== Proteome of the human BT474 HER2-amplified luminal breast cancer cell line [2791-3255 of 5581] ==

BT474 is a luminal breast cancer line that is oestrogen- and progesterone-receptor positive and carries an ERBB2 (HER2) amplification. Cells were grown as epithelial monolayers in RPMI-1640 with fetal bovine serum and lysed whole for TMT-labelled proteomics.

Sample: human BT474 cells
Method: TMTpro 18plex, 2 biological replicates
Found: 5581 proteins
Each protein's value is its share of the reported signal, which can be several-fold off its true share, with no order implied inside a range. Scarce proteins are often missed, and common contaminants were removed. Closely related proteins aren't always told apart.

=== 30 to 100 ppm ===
Symbol,Accession,Name
AAGAB,Q6PD74,Alpha- and gamma-adaptin-binding protein p34
ABCB10,Q9NRK6,"ATP-binding cassette sub-family B member 10, mitochondrial"
ACP2,P11117,Lysosomal acid phosphatase
ACTL6A,O96019,Actin-like protein 6A
ACTR8,Q9H981,Actin-related protein 8
ADPRS,Q9NX46,ADP-ribosylhydrolase ARH3
AFG2A,Q8NB90,ATPase family gene 2 protein homolog A
AFG2B,Q9BVQ7,ATPase family gene 2 protein homolog B
AGFG1,P52594,Arf-GAP domain and FG repeat-containing protein 1
AK6,Q9Y3D8,Adenylate kinase isoenzyme 6
ALDOC,P09972,Fructose-bisphosphate aldolase C
ANAPC2,Q9UJX6,Anaphase-promoting complex subunit 2
ANO1,Q5XXA6,Anoctamin-1
ANP32A,P39687,Acidic leucine-rich nuclear phosphoprotein 32 family member A
AP3S1,Q92572,AP-3 complex subunit sigma-1
APAF1,O14727,Apoptotic protease-activating factor 1
ARHGAP32,A7KAX9,Rho GTPase-activating protein 32
ARHGEF16,Q5VV41,Rho guanine nucleotide exchange factor 16
ARHGEF40,Q8TER5,Rho guanine nucleotide exchange factor 40
ARIH1,Q9Y4X5,E3 ubiquitin-protein ligase ARIH1
ARL6IP5,O75915,PRA1 family protein 3
ARMC6,Q6NXE6,Armadillo repeat-containing protein 6
ARMCX3,Q9UH62,Armadillo repeat-containing X-linked protein 3
ARPC1B,O15143,Actin-related protein 2/3 complex subunit 1B
ARPIN,Q7Z6K5,Arpin
ARVCF,O00192,Splicing regulator ARVCF
ASCC1,Q8N9N2,Activating signal cointegrator 1 complex subunit 1
ASCC2,Q9H1I8,Activating signal cointegrator 1 complex subunit 2
ATAD3A,Q9NVI7,ATPase family AAA domain-containing protein 3A
ATF7IP,Q6VMQ6,Activating transcription factor 7-interacting protein 1
ATG16L1,Q676U5,Autophagy-related protein 16-1
ATG3,Q9NT62,Ubiquitin-like-conjugating enzyme ATG3
ATG4B,Q9Y4P1,Cysteine protease ATG4B
ATP5IF1,Q9UII2,"ATPase inhibitor, mitochondrial"
ATP5ME,P56385,"ATP synthase F(0) complex subunit e, mitochondrial"
ATP6V1D,Q9Y5K8,V-type proton ATPase subunit D
AURKA,O14965,Aurora kinase A
BAZ2A,Q9UIF9,Bromodomain adjacent to zinc finger domain protein 2A
BCL2L1,Q07817,Bcl-2-like protein 1
BCL2L13,Q9BXK5,Bcl-2-like protein 13
BCS1L,Q9Y276,Mitochondrial chaperone BCS1
BRD2,P25440,Bromodomain-containing protein 2
BRD7,Q9NPI1,Bromodomain-containing protein 7
BRD8,Q9H0E9,Bromodomain-containing protein 8
BSDC1,Q9NW68,BSD domain-containing protein 1
C19orf53,Q9UNZ5,Leydig cell tumor 10 kDa protein homolog
CAPS,Q13938,Calcyphosin
CASKIN2,Q8WXE0,Caskin-2
CAVIN1,Q6NZI2,Caveolae-associated protein 1
CBX4,O00257,E3 SUMO-protein ligase CBX4
CCDC134,Q9H6E4,Coiled-coil domain-containing protein 134
CCDC43,Q96MW1,Coiled-coil domain-containing protein 43
CCDC88C,Q9P219,Protein Daple
CCNH,P51946,Cyclin-H
CCNK,O75909,Cyclin-K
CDC123,O75794,Translation initiation factor eIF2 assembly protein
CDH1,P12830,Cadherin-1
CDK16,Q00536,Cyclin-dependent kinase 16
CDK7,P50613,Cyclin-dependent kinase 7
CDK9,P50750,Cyclin-dependent kinase 9
CEPT1,Q9Y6K0,Choline/ethanolaminephosphotransferase 1
CES2,O00748,Cocaine esterase
CETN2,P41208,Centrin-2
CFAP20,Q9Y6A4,Cilia- and flagella-associated protein 20
CHAF1B,Q13112,Chromatin assembly factor 1 subunit B
CHCHD6,Q9BRQ6,MICOS complex subunit MIC25
CHMP1A,Q9HD42,Charged multivesicular body protein 1a
CHMP3,Q9Y3E7,Charged multivesicular body protein 3
CHMP4B,Q9H444,Charged multivesicular body protein 4b
CHMP7,Q8WUX9,Charged multivesicular body protein 7
CLPP,Q16740,"ATP-dependent Clp protease proteolytic subunit, mitochondrial"
CLPTM1L,Q96KA5,Lipid scramblase CLPTM1L
CMTR1,Q8N1G2,Cap-specific mRNA (nucleoside-2'-O-)-methyltransferase 1
CNN2,Q99439,Calponin-2
CNN3,Q15417,Calponin-3
COG6,Q9Y2V7,Conserved oligomeric Golgi complex subunit 6
COG8,Q96MW5,Conserved oligomeric Golgi complex subunit 8
COX6C,P09669,Cytochrome c oxidase subunit 6C
COX7A2,P14406,"Cytochrome c oxidase subunit 7A2, mitochondrial"
CPOX,P36551,"Oxygen-dependent coproporphyrinogen-III oxidase, mitochondrial"
CRBN,Q96SW2,Protein cereblon
CSTB,P04080,Cystatin-B
CSTF2T,Q9H0L4,Cleavage stimulation factor subunit 2 tau variant
CTBP1,Q13363,C-terminal-binding protein 1
CTU2,Q2VPK5,Cytoplasmic tRNA 2-thiolation protein 2
DAGLB,Q8NCG7,Diacylglycerol lipase-beta
DBI,P07108,Acyl-CoA-binding protein
DCAF13,Q9NV06,DDB1- and CUL4-associated factor 13
DCP1A,Q9NPI6,mRNA-decapping enzyme 1A
DDB2,Q92466,DNA damage-binding protein 2
DDR1,Q08345,Epithelial discoidin domain-containing receptor 1
DDX20,Q9UHI6,Probable ATP-dependent RNA helicase DDX20
DDX56,Q9NY93,Probable ATP-dependent RNA helicase DDX56
DENND4B,O75064,DENN domain-containing protein 4B
DENR,O43583,Density-regulated protein
DHODH,Q02127,"Dihydroorotate dehydrogenase (quinone), mitochondrial"
DIAPH3,Q9NSV4,Protein diaphanous homolog 3
DIP2C,Q9Y2E4,Disco-interacting protein 2 homolog C
DLG1,Q12959,Disks large homolog 1
DNAJB11,Q9UBS4,DnaJ homolog subfamily B member 11
DNAJC9,Q8WXX5,DnaJ homolog subfamily C member 9
DOCK11,Q5JSL3,Dedicator of cytokinesis protein 11
DOCK9,Q9BZ29,Dedicator of cytokinesis protein 9
DUSP3,P51452,Dual specificity protein phosphatase 3
DUT,P33316,"Deoxyuridine 5'-triphosphate nucleotidohydrolase, mitochondrial"
EDC3,Q96F86,Enhancer of mRNA-decapping protein 3
EFR3A,Q14156,Protein EFR3 homolog A
EI24,O14681,Etoposide-induced protein 2.4 homolog
EIF1,P41567,Eukaryotic translation initiation factor 1
EIF4E,P06730,Eukaryotic translation initiation factor 4E
EIF4E2,O60573,Eukaryotic translation initiation factor 4E type 2
EIF4G3,O43432,Eukaryotic translation initiation factor 4 gamma 3
ENOPH1,Q9UHY7,Enolase-phosphatase E1
ENPP1,P22413,Ectonucleotide pyrophosphatase/phosphodiesterase family member 1
ENTPD6,O75354,Ectonucleoside triphosphate diphosphohydrolase 6
ENY2,Q9NPA8,Transcription and mRNA export factor ENY2
EP400,Q96L91,E1A-binding protein p400
EPS8L1,Q8TE68,Epidermal growth factor receptor kinase substrate 8-like protein 1
ERCC2,P18074,General transcription and DNA repair factor IIH helicase subunit XPD
ERMP1,Q7Z2K6,Endoplasmic reticulum metallopeptidase 1
EXOC5,O00471,Exocyst complex component 5
EXOC6,Q8TAG9,Exocyst complex component 6
EXOSC6,Q5RKV6,Exosome complex component MTR3
FAF2,Q96CS3,FAS-associated factor 2
FAH,P16930,Fumarylacetoacetase
FAM114A2,Q9NRY5,Protein FAM114A2
FAR1,Q8WVX9,Fatty acyl-CoA reductase 1
FBXO22,Q8NEZ5,F-box only protein 22
FN3KRP,Q9HA64,Ketosamine-3-kinase
FOXA1,P55317,Hepatocyte nuclear factor 3-alpha
FPGT,O14772,Fucose-1-phosphate guanylyltransferase
GABARAPL2,P60520,Gamma-aminobutyric acid receptor-associated protein-like 2
GADD45GIP1,Q8TAE8,Large ribosomal subunit protein mL64
GAN,Q9H2C0,Gigaxonin
GAR1,Q9NY12,H/ACA ribonucleoprotein complex subunit 1
GIT1,Q9Y2X7,ARF GTPase-activating protein GIT1
GLRX3,O76003,Glutaredoxin-3
GOLIM4,O00461,Golgi integral membrane protein 4
GPATCH4,Q5T3I0,G patch domain-containing protein 4
GRK2,P25098,Beta-adrenergic receptor kinase 1
GSK3A,P49840,Glycogen synthase kinase-3 alpha
GSTCD,Q8NEC7,Glutathione S-transferase C-terminal domain-containing protein
GTF2F1,P35269,General transcription factor IIF subunit 1
GTPBP1,O00178,GTP-binding protein 1
H2AZ2,Q71UI9,Histone H2A.V
H3-7,Q5TEC6,Histone H3-7
HACL1,Q9UJ83,2-hydroxyacyl-CoA lyase 1
HAX1,O00165,HCLS1-associated protein X-1
HDGFL2,Q7Z4V5,Hepatoma-derived growth factor-related protein 2
HEBP1,Q9NRV9,Heme-binding protein 1
HECTD3,Q5T447,E3 ubiquitin-protein ligase HECTD3
HERC1,Q15751,Probable E3 ubiquitin-protein ligase HERC1
HGH1,Q9BTY7,Protein HGH1 homolog
HINT2,Q9BX68,Adenosine 5'-monophosphoramidase HINT2
HPS3,Q969F9,BLOC-2 complex member HPS3
HS1BP3,Q53T59,HCLS1-binding protein 3
HSD17B2,P37059,17-beta-hydroxysteroid dehydrogenase type 2
IBA57,Q5T440,"Iron-sulfur cluster assembly factor IBA57, mitochondrial"
ICA1,Q05084,Islet cell autoantigen 1
ICE2,Q659A1,Little elongation complex subunit 2
IGF2BP3,O00425,Insulin-like growth factor 2 mRNA-binding protein 3
IGSF3,O75054,Immunoglobulin superfamily member 3
ILKAP,Q9H0C8,Integrin-linked kinase-associated serine/threonine phosphatase 2C
INCENP,Q9NQS7,Inner centromere protein
INTS14,Q96SY0,Integrator complex subunit 14
INTS8,Q75QN2,Integrator complex subunit 8
ITM2B,Q9Y287,Integral membrane protein 2B
ITPR2,Q14571,"Inositol 1,4,5-trisphosphate-gated calcium channel ITPR2"
JAGN1,Q8N5M9,Protein jagunal homolog 1
KANSL3,Q9P2N6,KAT8 regulatory NSL complex subunit 3
KHDRBS1,Q07666,"KH domain-containing, RNA-binding, signal transduction-associated protein 1"
KIAA0319L,Q8IZA0,Dyslexia-associated protein KIAA0319-like protein
KIF1C,O43896,Kinesin-like protein KIF1C
KIF20B,Q96Q89,Kinesin-like protein KIF20B
KIF2C,Q99661,Kinesin-like protein KIF2C
KLHDC4,Q8TBB5,Kelch domain-containing protein 4
KMO,O15229,Kynurenine 3-monooxygenase
KRAS,P01116,GTPase KRas
LAMC1,P11047,Laminin subunit gamma-1
LBR,Q14739,Delta(14)-sterol reductase LBR
LDAF1,Q96B96,Lipid droplet assembly factor 1
LDLR,P01130,Low-density lipoprotein receptor
LIMK2,P53671,LIM domain kinase 2
LIMS1,P48059,LIM and senescent cell antigen-like-containing domain protein 1
LMCD1,Q9NZU5,LIM and cysteine-rich domains protein 1
LMF2,Q9BU23,Lipase maturation factor 2
LRCH4,O75427,Leucine-rich repeat and calponin homology domain-containing protein 4
LRRC41,Q15345,Leucine-rich repeat-containing protein 41
LRRC8E,Q6NSJ5,Volume-regulated anion channel subunit LRRC8E
LRSAM1,Q6UWE0,E3 ubiquitin-protein ligase LRSAM1
LSM8,O95777,U6 snRNA-associated Sm-like protein LSm8
MAGED1,Q9Y5V3,Melanoma-associated antigen D1
MAN1A2,O60476,"Mannosyl-oligosaccharide 1,2-alpha-mannosidase IB"
MAN2B2,Q9Y2E5,Epididymis-specific alpha-mannosidase
MANF,P55145,Mesencephalic astrocyte-derived neurotrophic factor
MAP2K6,P52564,Dual specificity mitogen-activated protein kinase kinase 6
MAP3K4,Q9Y6R4,Mitogen-activated protein kinase kinase kinase 4
MAPK8,P45983,Mitogen-activated protein kinase 8
MARCKS,P29966,Myristoylated alanine-rich C-kinase substrate
MARCKSL1,P49006,MARCKS-related protein
MBD3,O95983,Methyl-CpG-binding domain protein 3
MECP2,P51608,Methyl-CpG-binding protein 2
MED27,Q6P2C8,Mediator of RNA polymerase II transcription subunit 27
MED28,Q9H204,Mediator of RNA polymerase II transcription subunit 28
METTL14,Q9HCE5,N(6)-adenosine-methyltransferase non-catalytic subunit METTL14
MGST3,O14880,"Glutathione S-transferase 3, mitochondrial"
MID1IP1,Q9NPA3,Mid1-interacting protein 1
MKNK1,Q9BUB5,MAP kinase-interacting serine/threonine-protein kinase 1
MLYCD,O95822,"Malonyl-CoA decarboxylase, mitochondrial"
MORC3,Q14149,MORC family CW-type zinc finger protein 3
MORF4L1,Q9UBU8,Mortality factor 4-like protein 1
MPHOSPH10,O00566,U3 small nucleolar ribonucleoprotein protein MPP10
MPST,P25325,3-mercaptopyruvate sulfurtransferase
MRGBP,Q9NV56,MRG/MORF4L-binding protein
MRPL24,Q96A35,Large ribosomal subunit protein uL24m
MRPL30,Q8TCC3,Large ribosomal subunit protein uL30m
MRPS11,P82912,Small ribosomal subunit protein uS11m
MRPS18C,Q9Y3D5,Small ribosomal subunit protein bS18m
MRPS28,Q9Y2Q9,Small ribosomal subunit protein bS1m
MTARC2,Q969Z3,Mitochondrial amidoxime reducing component 2
MTERF3,Q96E29,"Transcription termination factor 3, mitochondrial"
MTERF4,Q7Z6M4,"Transcription termination factor 4, mitochondrial"
MTFR1L,Q9H019,Mitochondrial fission regulator 1-like
MTMR14,Q8NCE2,"Phosphatidylinositol-3,5-bisphosphate 3-phosphatase MTMR14"
MTX1,Q13505,Metaxin-1
MVB12A,Q96EY5,Multivesicular body subunit 12A
NAA10,P41227,N-alpha-acetyltransferase 10
NACC1,Q96RE7,Nucleus accumbens-associated protein 1
NAGA,P17050,Alpha-N-acetylgalactosaminidase
NCBP2,P52298,Nuclear cap-binding protein subunit 2
NCOA3,Q9Y6Q9,Nuclear receptor coactivator 3
NCOR1,O75376,Nuclear receptor corepressor 1
NDRG1,Q92597,Protein NDRG1
NDRG3,Q9UGV2,Protein NDRG3
NDUFA5,Q16718,NADH dehydrogenase [ubiquinone] 1 alpha subcomplex subunit 5
NDUFA6,P56556,NADH dehydrogenase [ubiquinone] 1 alpha subcomplex subunit 6
NDUFB11,Q9NX14,"NADH dehydrogenase [ubiquinone] 1 beta subcomplex subunit 11, mitochondrial"
NELFA,Q9H3P2,Negative elongation factor A
NELFE,P18615,Negative elongation factor E
NFRKB,Q6P4R8,Nuclear factor related to kappa-B-binding protein
NFU1,Q9UMS0,"NFU1 iron-sulfur cluster scaffold homolog, mitochondrial"
NIP7,Q9Y221,60S ribosome subunit biogenesis protein NIP7 homolog
NME3,Q13232,Nucleoside diphosphate kinase 3
NOL7,Q9UMY1,U3 small nucleolar RNA-associated protein NOL7
NPC1,O15118,NPC intracellular cholesterol transporter 1
NPEPL1,Q8NDH3,Probable aminopeptidase NPEPL1
NPRL3,Q12980,GATOR1 complex protein NPRL3
NSA2,O95478,Ribosome biogenesis protein NSA2 homolog
NSD1,Q96L73,"Histone-lysine N-methyltransferase, H3 lysine-36 specific"
NTPCR,Q9BSD7,Cancer-related nucleoside-triphosphatase
NUBPL,Q8TB37,Iron-sulfur cluster transfer protein NUBPL
NUDT19,A8MXV4,Acyl-coenzyme A diphosphatase NUDT19
NUP58,Q9BVL2,Nucleoporin p58/p45
OCIAD1,Q9NX40,OCIA domain-containing protein 1
OCRL,Q01968,Inositol polyphosphate 5-phosphatase OCRL
OGFOD1,Q8N543,Prolyl 3-hydroxylase OGFOD1
OPTN,Q96CV9,Optineurin
OS9,Q13438,Protein OS-9
OSGEP,Q9NPF4,tRNA N6-adenosine threonylcarbamoyltransferase
OSGEPL1,Q9H4B0,"tRNA N6-adenosine threonylcarbamoyltransferase, mitochondrial"
OTUD7B,Q6GQQ9,OTU domain-containing protein 7B
PATJ,Q8NI35,InaD-like protein
PAXX,Q9BUH6,Protein PAXX
PCF11,O94913,Pre-mRNA cleavage complex 2 protein Pcf11
PCIF1,Q9H4Z3,mRNA (2'-O-methyladenosine-N(6)-)-methyltransferase
PCNT,O95613,Pericentrin
PDK2,Q15119,"[Pyruvate dehydrogenase (acetyl-transferring)] kinase isozyme 2, mitochondrial"
PDLIM7,Q9NR12,PDZ and LIM domain protein 7
PEDS1,A5PLL7,Plasmanylethanolamine desaturase 1
PEF1,Q9UBV8,Peflin
PGR,P06401,Progesterone receptor
PHF14,O94880,PHD finger protein 14
PI4K2A,Q9BTU6,Phosphatidylinositol 4-kinase type 2-alpha
PIGO,Q8TEQ8,"GPI ethanolamine phosphate transferase 3, catalytic subunit"
PIP5K1A,Q99755,Phosphatidylinositol 4-phosphate 5-kinase type-1 alpha
PLA2G15,Q8NCC3,Lysosomal phospholipase A and acyltransferase
POLD2,P49005,DNA polymerase delta subunit 2
POLE,Q07864,DNA polymerase epsilon catalytic subunit A
POLR1C,O15160,DNA-directed RNA polymerases I and III subunit RPAC1
POLR1E,Q9GZS1,DNA-directed RNA polymerase I subunit RPA49
POLR1F,Q3B726,DNA-directed RNA polymerase I subunit RPA43
POLR1G,O15446,DNA-directed RNA polymerase I subunit RPA34
POLR2E,P19388,"DNA-directed RNA polymerases I, II, and III subunit RPABC1"
POU2F1,P14859,"POU domain, class 2, transcription factor 1"
PPIG,Q13427,Peptidyl-prolyl cis-trans isomerase G
PPIL1,Q9Y3C6,Peptidyl-prolyl cis-trans isomerase-like 1
PPIL4,Q8WUA2,Peptidyl-prolyl cis-trans isomerase-like 4
PPM1B,O75688,Protein phosphatase 1B
PPP1CB,P62140,Serine/threonine-protein phosphatase PP1-beta catalytic subunit
PPP1R18,Q6NYC8,Phostensin
PPP1R8,Q12972,Nuclear inhibitor of protein phosphatase 1
PPP2R5A,Q15172,Serine/threonine-protein phosphatase 2A 56 kDa regulatory subunit alpha isoform
PPWD1,Q96BP3,Peptidylprolyl isomerase domain and WD repeat-containing protein 1
PRIM2,P49643,DNA primase large subunit
PRKAA1,Q13131,5'-AMP-activated protein kinase catalytic subunit alpha-1
PRKAB1,Q9Y478,5'-AMP-activated protein kinase subunit beta-1
PRPF38A,Q8NAV1,Pre-mRNA-splicing factor 38A
PRPS1,P60891,Ribose-phosphate pyrophosphokinase 1
PRPSAP1,Q14558,Phosphoribosyl pyrophosphate synthase-associated protein 1
PSAP,P07602,Prosaposin
PSMB7,Q99436,Proteasome subunit beta type-7
PTBP3,O95758,Polypyrimidine tract-binding protein 3
PTK6,Q13882,Protein-tyrosine kinase 6
PUS1,Q9Y606,Pseudouridylate synthase 1 homolog
PXDN,Q92626,Peroxidasin homolog
PXN,P49023,Paxillin
PYCARD,Q9ULZ3,Apoptosis-associated speck-like protein containing a CARD
QSOX2,Q6ZRP7,Sulfhydryl oxidase 2
QTRT2,Q9H974,Queuine tRNA-ribosyltransferase accessory subunit 2
RAB1B,Q9H0U4,Ras-related protein Rab-1B
RAB35,Q15286,Ras-related protein Rab-35
RAB4A,P20338,Ras-related protein Rab-4A
RABGEF1,Q9UJ41,Rab5 GDP/GTP exchange factor
RABGGTB,P53611,Geranylgeranyl transferase type-2 subunit beta
RAD51C,O43502,DNA repair protein RAD51 homolog 3
RAD54B,Q9Y620,DNA repair and recombination protein RAD54B
RANBP9,Q96S59,Ran-binding protein 9
RAP1B,P61224,Ras-related protein Rap-1b
RAP1GAP,P47736,Rap1 GTPase-activating protein 1
RBBP6,Q7Z6E9,E3 ubiquitin-protein ligase RBBP6
RBM42,Q9BTD8,RNA-binding protein 42
RBM47,A0AV96,RNA-binding protein 47
RBPJ,Q06330,Recombining binding protein suppressor of hairless
RDH13,Q8NBN7,Retinol dehydrogenase 13
REXO4,Q9GZR2,RNA exonuclease 4
RGS3,P49796,Regulator of G-protein signaling 3
RICTOR,Q6R327,Rapamycin-insensitive companion of mTOR
RIGI,O95786,Antiviral innate immune response receptor RIG-I
RIOK3,O14730,Serine/threonine-protein kinase RIO3
RMDN3,Q96TC7,Regulator of microtubule dynamics protein 3
RP2,O75695,Protein XRP2
RPIA,P49247,Ribose-5-phosphate isomerase
RPL22,P35268,Large ribosomal subunit protein eL22
RPRD1B,Q9NQG5,Regulation of nuclear pre-mRNA domain-containing protein 1B
RPS20,P60866,Small ribosomal subunit protein uS10
RPS27A,P62979,Ubiquitin-ribosomal protein eS31 fusion protein
RREB1,Q92766,Ras-responsive element-binding protein 1
RRN3,Q9NYV6,RNA polymerase I-specific transcription initiation factor RRN3
RRP1,P56182,Ribosomal RNA processing protein 1 homolog A
RSRC1,Q96IZ7,Serine/Arginine-related protein 53
RTN4IP1,Q8WWV3,"NAD(P)H oxidoreductase RTN4IP1, mitochondrial"
RUSF1,Q96GQ5,RUS family member 1
SAAL1,Q96ER3,Protein SAAL1
SAR1A,Q9NR31,Small COPII coat GTPase SAR1A
SCAF11,Q99590,Protein SCAF11
SCARB1,Q8WTV0,Scavenger receptor class B member 1
SEH1L,Q96EE3,Nucleoporin SEH1
SFSWAP,Q12872,"Splicing factor, suppressor of white-apricot homolog"
SFXN2,Q96NB2,Sideroflexin-2
SGTA,O43765,Small glutamine-rich tetratricopeptide repeat-containing protein alpha
SH3GL1,Q99961,Endophilin-A2
SH3PXD2B,A1X283,SH3 and PX domain-containing protein 2B
SLC16A3,O15427,Monocarboxylate transporter 4
SLC25A20,O43772,Mitochondrial carnitine/acylcarnitine carrier protein
SLC35A3,Q9Y2D2,UDP-N-acetylglucosamine transporter
SLX9,Q9NSI2,Ribosome biogenesis protein SLX9 homolog
SMARCA2,P51531,SWI/SNF-related matrix-associated actin-dependent regulator of chromatin subfamily A member 2
SMARCD2,Q92925,SWI/SNF-related matrix-associated actin-dependent regulator of chromatin subfamily D member 2
SMYD5,Q6GMV2,Protein-lysine N-trimethyltransferase SMYD5
SNF8,Q96H20,Vacuolar-sorting protein SNF8
SNRNP40,Q96DI7,U5 small nuclear ribonucleoprotein 40 kDa protein
SNX8,Q9Y5X2,Sorting nexin-8
SOD1,P00441,Superoxide dismutase [Cu-Zn]
SPECC1L,Q69YQ0,Cytospin-A
SPRYD4,Q8WW59,SPRY domain-containing protein 4
SQSTM1,Q13501,Sequestosome-1
SRFBP1,Q8NEF9,Serum response factor-binding protein 1
SRGAP1,Q7Z6B7,SLIT-ROBO Rho GTPase-activating protein 1
STAM2,O75886,Signal transducing adapter molecule 2
STAMBP,O95630,STAM-binding protein
STIM1,Q13586,Stromal interaction molecule 1
STX12,Q86Y82,Syntaxin-12
STXBP4,Q6ZWJ1,Syntaxin-binding protein 4
SUGP1,Q8IWZ8,SURP and G-patch domain-containing protein 1
SUGT1,Q9Y2Z0,Protein SGT1 homolog
SYPL1,Q16563,Synaptophysin-like protein 1
SYVN1,Q86TM6,E3 ubiquitin-protein ligase synoviolin
TACC1,O75410,Transforming acidic coiled-coil-containing protein 1
TACC2,O95359,Transforming acidic coiled-coil-containing protein 2
TACO1,Q9BSH4,Translational activator of cytochrome c oxidase 1
TAF10,Q12962,Transcription initiation factor TFIID subunit 10
TANC2,Q9HCD6,Protein TANC2
TAP1,Q03518,Antigen peptide transporter 1
TAPBP,O15533,Tapasin
TASOR,Q9UK61,Protein TASOR
TBC1D10B,Q4KMP7,TBC1 domain family member 10B
TBC1D24,Q9ULP9,TBC1 domain family member 24
TBCK,Q8TEA7,TBC domain-containing protein kinase-like protein
TBK1,Q9UHD2,Serine/threonine-protein kinase TBK1
TDRKH,Q9Y2W6,Tudor and KH domain-containing protein
TEX264,Q9Y6I9,Testis-expressed protein 264
THAP12,O43422,52 kDa repressor of the inhibitor of the protein kinase
THYN1,Q9P016,Thymocyte nuclear protein 1
TIMELESS,Q9UNS1,Protein timeless homolog
TIMM13,Q9Y5L4,Mitochondrial import inner membrane translocase subunit Tim13
TLK1,Q9UKI8,Serine/threonine-protein kinase tousled-like 1
TLN2,Q9Y4G6,Talin-2
TMA16,Q96EY4,Translation machinery-associated protein 16
TMED1,Q13445,Transmembrane emp24 domain-containing protein 1
TMED4,Q7Z7H5,Transmembrane emp24 domain-containing protein 4
TMEM161A,Q9NX61,Transmembrane protein 161A
TMEM165,Q9HC07,Putative divalent cation/proton antiporter TMEM165
TMEM201,Q5SNT2,Transmembrane protein 201
TMEM97,Q5BJF2,Sigma intracellular receptor 2
TMF1,P82094,TATA element modulatory factor
TMLHE,Q9NVH6,"Trimethyllysine dioxygenase, mitochondrial"
TNK1,Q13470,Non-receptor tyrosine-protein kinase TNK1
TNS3,Q68CZ2,Tensin-3
TOMM7,Q9P0U1,Mitochondrial import receptor subunit TOM7 homolog
TP53RK,Q96S44,EKC/KEOPS complex subunit TP53RK
TPD52L1,Q16890,Tumor protein D53
TPM4,P67936,Tropomyosin alpha-4 chain
TPP1,O14773,Tripeptidyl-peptidase 1
TRAM1,Q15629,Translocating chain-associated membrane protein 1
TRAPPC4,Q9Y296,Trafficking protein particle complex subunit 4
TRAPPC6A,O75865,Trafficking protein particle complex subunit 6A
TRIM33,Q9UPN9,E3 ubiquitin-protein ligase TRIM33
TRIM56,Q9BRZ2,E3 ubiquitin-protein ligase TRIM56
TRIP4,Q15650,Activating signal cointegrator 1
TRMU,O75648,Mitochondrial tRNA-specific 2-thiouridylase 1
TRPM4,Q8TD43,Transient receptor potential cation channel subfamily M member 4
TRUB1,Q8WWH5,Pseudouridylate synthase TRUB1
TTC5,Q8N0Z6,Tetratricopeptide repeat protein 5
TTPAL,Q9BTX7,Alpha-tocopherol transfer protein-like
TWF1,Q12792,Twinfilin-1
TXNIP,Q9H3M7,Thioredoxin-interacting protein
TYMP,P19971,Thymidine phosphorylase
UACA,Q9BZF9,Uveal autoantigen with coiled-coil domains and ankyrin repeats
UBR7,Q8N806,Putative E3 ubiquitin-protein ligase UBR7
UBXN1,Q04323,UBX domain-containing protein 1
UCHL3,P15374,Ubiquitin carboxyl-terminal hydrolase isozyme L3
UHRF1,Q96T88,E3 ubiquitin-protein ligase UHRF1
UQCC2,Q9BRT2,Ubiquinol-cytochrome c reductase complex assembly factor 2
URGCP,Q8TCY9,Up-regulator of cell proliferation
USP28,Q96RU2,Ubiquitin carboxyl-terminal hydrolase 28
UTP11,Q9Y3A2,Probable U3 small nucleolar RNA-associated protein 11
VARS2,Q5ST30,"Valine--tRNA ligase, mitochondrial"
VKORC1L1,Q8N0U8,Vitamin K epoxide reductase complex subunit 1-like protein 1
VPS39,Q96JC1,Vam6/Vps39-like protein
VRK1,Q99986,Serine/threonine-protein kinase VRK1
VTA1,Q9NP79,Vacuolar protein sorting-associated protein VTA1 homolog
WAC,Q9BTA9,WW domain-containing adapter protein with coiled-coil
WARS2,Q9UGM6,"Tryptophan--tRNA ligase, mitochondrial"
WASL,O00401,Actin nucleation-promoting factor WASL
WBP11,Q9Y2W2,WW domain-binding protein 11
WDFY1,Q8IWB7,WD repeat and FYVE domain-containing protein 1
WDFY3,Q8IZQ1,WD repeat and FYVE domain-containing protein 3
WDR26,Q9H7D7,WD repeat-containing protein 26
WDR44,Q5JSH3,WD repeat-containing protein 44
WDR45B,Q5MNZ6,WD repeat domain phosphoinositide-interacting protein 3
WDR7,Q9Y4E6,WD repeat-containing protein 7
WDR74,Q6RFH5,WD repeat-containing protein 74
XPC,Q01831,DNA repair protein complementing XP-C cells
YBX3,P16989,Y-box-binding protein 3
YTHDC1,Q96MU7,YTH domain-containing protein 1
ZC3H18,Q86VM9,Zinc finger CCCH domain-containing protein 18
ZFP91,Q96JP5,E3 ubiquitin-protein ligase ZFP91
ZFX,P17010,Zinc finger X-chromosomal protein
ZNF106,Q9H2Y7,Zinc finger protein 106
ZNF217,O75362,Zinc finger protein 217
ZNF320,A2RRD8,Zinc finger protein 320
ZNF598,Q86UK7,E3 ubiquitin-protein ligase ZNF598
ZNF644,Q9H582,Zinc finger protein 644
ZNHIT6,Q9NWK9,Box C/D snoRNA protein 1
ZPR1,O75312,Zinc finger protein ZPR1